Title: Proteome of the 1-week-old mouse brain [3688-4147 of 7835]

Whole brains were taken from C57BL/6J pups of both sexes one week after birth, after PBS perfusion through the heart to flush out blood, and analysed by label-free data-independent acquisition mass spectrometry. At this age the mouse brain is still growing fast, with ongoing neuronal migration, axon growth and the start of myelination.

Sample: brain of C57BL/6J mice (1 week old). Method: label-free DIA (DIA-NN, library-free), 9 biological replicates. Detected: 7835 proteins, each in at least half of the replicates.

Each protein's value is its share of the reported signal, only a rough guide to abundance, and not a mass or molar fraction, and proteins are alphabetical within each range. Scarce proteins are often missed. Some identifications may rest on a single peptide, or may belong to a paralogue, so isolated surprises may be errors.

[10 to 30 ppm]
• 9930021J03Rik
• Abcb7
• Abhd10
• Ablim3
• Acap2
• Ace
• Acsf3
• Adpgk
• Agt
• Aldh1a2
• Alg11
• Amdhd2
• Amt
• Amz2
• Anapc5
• Ankrd31
• Anks1a
• Ap3s2
• Apbb1
• Arfgef3
• Arhgap44
• Arhgdib
• Arl10
• Armh3
• Arsa
• Asap1
• Asph
• Aspscr1
• Astn1
• Ate1
• Atg5
• Atg9a
• Atn1
• Atxn7l3b
• B3gat3
• B630019K06Rik
• Bace1
• Bcam
• Bcar1
• Bcat2
• Bcl2l1
• Bcr
• Bcs1l
• Bicd2
• Borcs7
• Brd3
• Brsk2
• C2cd2l
• Cacna1e
• Camkk2
• Camsap1
• Cbln2
• Ccdc138
• Ccdc93
• Ccz1
• Cd93
• Cdkn2aip
• Cenpw
• Cep295
• Cetn2
• Cfap36
• Cggbp1
• Cgn
• Chmp7
• Ciao1
• Clpb
• Clptm1l
• Clvs2
• Cmtm4
• Cnot10
• Cnot7
• Cntnap2
• Coa6
• Cog5
• Cog6
• Cpox
• Cpq
• Cpt2
• Cracdl
• Crat
• Csrp2
• Cthrc1
• Ctnnbip1
• Ctsc
• Ctsl
• Cttnbp2nl
• Cuedc2
• Cwc15
• Cyb5r1
• Dcaf8
• Dennd10
• Desi1
• Dgkh
• Dgkz
• Dhfr
• Dhtkd1
• Diaph1
• Dis3
• Dnajc19
• Doc2a
• Dpm3
• Dtymk
• Ebp
• Ecsit
• Ednrb
• Efnb1
• Efnb2
• Egfr
• Ehbp1
• Eif4e2
• Emb
• Ephb4
• Ergic2
• Erlec1
• Esyt2
• Exosc6
• Exosc9
• Fahd1
• Fam20b
• Fam234b
• Fam83h
• Fam91a1
• Fbn1
• Fbn2
• Fdxr
• Fgf13
• Fhip1b
• Fmnl2
• Fn1
• Frg1
• Fry
• Fxn
• Gabrb2
• Gabrg2
• Galm
• Gan
• Gclc
• Gfra2
• Git2
• Gm6569
• Gng8
• Gnpda2
• Golga5
• GOLGA7B
• Golgb1
• Golph3
• Gpc4
• Gpsm2
• Gpt2
• Grk6
• Gstm7
• Gstt1
• Gtf3c4
• Haghl
• Hars2
• Hat1
• Hebp1
• Herc1
• Herc4
• Hint3
• Hnmt
• Hook2
• Hs2st1
• Ids
• Igf2bp3
• Ighg2c
• Ikbkb
• Ilkap
• Inpp5f
• Insr
• Ints7
• Irf2bp1
• Itch
• Itgb5
• Itm2b
• Iws1
• Jakmip1
• Jmjd6
• Jup
• Kcnj10
• Kcnma1
• Kdsr
• Kiaa1549
• Kif5a
• Klhl22
• Krt79
• Lactb
• Lama4
• Lamb1
• Lamc1
• Larp6
• Lars2
• Las1l
• Ldah
• Lig3
• Lingo2
• Lmf1
• Lmf2
• Lnx1
• Lpgat1
• Lrrfip1
• Ltn1
• Mbnl2
• Mcat
• Mcm6
• Mcm7
• Me3
• Med30
• Mef2d
• Meis1
• Mettl3
• Mfap1a/Mfap1b
• Mical1
• Mindy1
• Mipep
• Mlst8
• Mmgt1
• Mrpl1
• Mrpl13
• Mrpl16
• Mrpl19
• Mrpl2
• Mrpl39
• Mrpl4
• Mrpl40
• Mrpl41
• Mrpl44
• Mrpl45
• Mrpl46
• Mrpl49
• Mrpl53
• Mrpl55
• Mrps15
• Mrps24
• Mrps26
• Mrps28
• Mrps30
• Mrps35
• Mrps6
• Mrps7
• Msh6
• Msto1
• Mtcl2
• Muc6
• Myo1c
• Naa38
• Nacc1
• Nadk2
• Ndufaf1
• Necap2
• Nectin2
• Nfia
• Ngly1
• Nkiras2
• Nlgn1
• Nop2
• Npc1
• Npm3
• Nqo2
• Nrbp1
• Nrp1
• Nsg1
• Nufip2
• Nup133
• Nup160
• Nup188
• Nup35
• Nup37
• Nup50
• Nup54
• Nup58
• Nxt1
• Osbpl3
• Otud6b
• P4ha1
• Pakap
• Pald1
• Parn
• Pcdhac2
• Pcm1
• Pcyt1b
• Pdcl
• Pde1a
• Pdk2
• Pdp1
• Pdpk1
• Pex11b
• Phc2
• Phldb1
• Phldb2
• Phox2b
• Pi4k2a
• Pigw
• Pip4k2c
• Pla2r1
• Plppr2
• Pnpt1
• Pogz
• Polr2c
• Polr2g
• Polr2h
• Pon2
• Ppox
• Ppp1r11
• Ppp2r5a
• Ppp4r2
• Ppt1
• Prcp
• Prickle2
• Prkag2
• Prkci
• Prkd2
• Prpf38b
• Prph
• Psen1
• Psme4
• Ptbp3
• Ptpn18
• Ptprn2
• Q3UE31, Uncharacterized protein KIAA0930 homolog
• Q8WUR0, Protein C19orf12 homolog
• Q9CRC3, UPF0235 protein C15orf40 homolog
• Qrich1
• Rab11fip1
• Rab27b
• Rab31
• Rab39b
• Rabac1
• Ranbp6
• Rap1gap2
• Rapgef1
• Rapgef4
• Rasal1
• Rasgrp1
• Rbfox3
• Reps1
• Retreg2
• Retreg3
• Rgs10
• Rit2
• Rnf11
• Rnf114
• Rnf40
• Robo1
• Rpap3
• Rprd1a
• Rrs1
• Rundc3b
• Ryr2
• Satb2
• Scrib
• Sec61a2
• Sec63
• Septin10
• Sh3gl3
• Shank3
• Shisa7
• Shisa9
• Slain2
• Slc14a1
• Slc22a17
• Slc22a23
• Slc25a10
• Slc25a46
• Slc31a1
• Slc38a1
• Slc39a7
• Slc44a1
• Slc4a7
• Slc9a7
• Slmap
• Smad4
• Smap
• Smyd3
• Snapin
• Snta1
• Spag7
• Specc1
• Spg21
• Spin1
• Sptb
• Sptlc2
• Sqle
• Srek1
• Srgap1
• Srp19
• Stam2
• Stambp
• Stard7
• Stau1
• Stim1
• Stn1
• Stx17
• Sumf2
• Sumo3
• Supt4h1a/Supt4h1b
• Surf6
• Sybu
• Synj2bp
• Synpo
• Syt6
• Syt7
• Tab1
• Taok1
• Tax1bp3
• Tbc1d10a
• Tbrg4
• Tcof1
• Tdg
• Tdrkh
• Tfcp2
• Tfip11
• Thumpd3
• Timm10b
• Timm23
• Tjp2
• Tle1
• Tmcc1
• Tmem126b
• Tmem19
• Tmub1
• Tns3
• Top3b
• Tor1aip1
• Tpbg
• Trappc11
• Trappc12
• Trim9
• Trmt5
• Trrap
• Ttc3
• Tubb1
• Txn2
• Txnl4a
• Txnrd2
• Uap1l1
• Ubash3b
• Ube2a
• Ube2j1
• Ubtd2
• Ush2A
• Vipas39
• Vldlr
• Vps35l
• Vrk1
• Vwa8
• Washc1
• Wdr91
• Wipi2
• Wnk3
• Wrnip1
• Xkr4
• Xrcc1
• Yars2
• Yme1l1
• Ythdc1
• Zdhhc17
• Zfpl1
• Zfyve1
• Zmynd8